== PP_3509 Bleomycin resistance protein, Pseudomonas putida ==

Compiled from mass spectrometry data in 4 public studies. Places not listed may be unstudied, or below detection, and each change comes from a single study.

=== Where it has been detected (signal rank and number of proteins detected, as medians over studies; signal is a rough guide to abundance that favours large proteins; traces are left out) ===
* cultured cells | rank 1500 of 2300 (4 studies, 1200 to 1700)

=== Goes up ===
* Pseudomonas putida KT2440 CRISPRi strains engineered for isoprenol production | CRISPRi PP_0814+PP_0815+PP_1506 vs control strain | 2x (n=3)

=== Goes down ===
* Pseudomonas putida KT2440 CRISPRi strains engineered for isoprenol production | CRISPRi PP_0751+PP_4191 vs control strain | 2.7x (n=3)